**ZEAMMB73_Zm00001d018161 – Ferredoxin--nitrite reductase chloroplastic, Zea mays**

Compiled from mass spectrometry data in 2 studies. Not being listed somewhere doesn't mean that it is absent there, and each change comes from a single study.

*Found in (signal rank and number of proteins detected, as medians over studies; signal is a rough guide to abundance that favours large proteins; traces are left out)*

  leaf: rank 630 of 1700 (1 study)
  root: rank 780 of 2100 (1 study)

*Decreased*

  leaves of drought-sensitive popcorn inbred line L61 (Zea mays var. everta) | water stress vs well-watered | 2.1x (n=3)